mrps-15 (Small ribosomal subunit protein uS15m) in Caenorhabditis elegans [Q9NAP9]

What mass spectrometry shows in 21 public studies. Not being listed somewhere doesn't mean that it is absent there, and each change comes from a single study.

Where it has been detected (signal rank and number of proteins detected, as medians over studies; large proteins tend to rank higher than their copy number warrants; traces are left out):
  gonad; rank 850 of 2500 (1 study)
  L4 larva; rank 1300 of 6000 (1 study)
  whole animal; rank 1300 of 5000 (3 studies, 1200 to 1700)
  young adult; rank 1700 of 5200 (2 studies, 1200 to 2300)
  whole body; rank 1900 of 5200 (6 studies, 580 to 3000)
  whole organism; rank 1800 of 4100 (6 studies, 1400 to 2100)
  intestine; rank 1200 of 1800 (1 study)
  larva; rank 2000 of 3300 (1 study)

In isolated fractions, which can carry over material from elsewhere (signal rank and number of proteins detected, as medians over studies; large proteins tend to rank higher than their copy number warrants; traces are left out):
  L4 larva, mitochondria; rank 1200 of 5900 (1 study)
  whole animal, insoluble fraction; rank 1100 of 3900 (1 study)

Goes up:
  insoluble fraction of lysate from non-synchronized hsp-17 deletion Caenorhabditis elegans heated at 37 °C; added Hsp16.2 vs no added chaperone: 2-fold (n=4)

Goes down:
  whole adult C. elegans worms; day 5 vs day 1 of adulthood, wild type: 2.9-fold (n=4)

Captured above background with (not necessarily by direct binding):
  oligo(dT) pull-downs from young adult wild-type Caenorhabditis elegans worms; UV-crosslinked vs non-crosslinked oligo(dT) capture, wild type: 24-fold (n=2)
  oligo(dT) pull-downs from young adult vhl-1(ok161) mutant Caenorhabditis elegans worms; UV-crosslinked vs non-crosslinked oligo(dT) capture, vhl-1(ok161) mutant: 27-fold (n=2)

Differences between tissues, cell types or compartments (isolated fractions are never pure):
  Caenorhabditis elegans; gonad vs intestine, single-worm tissue: 4.7-fold higher (n=6)
  Caenorhabditis elegans; gonad vs intestine: 8.2-fold higher (n=3)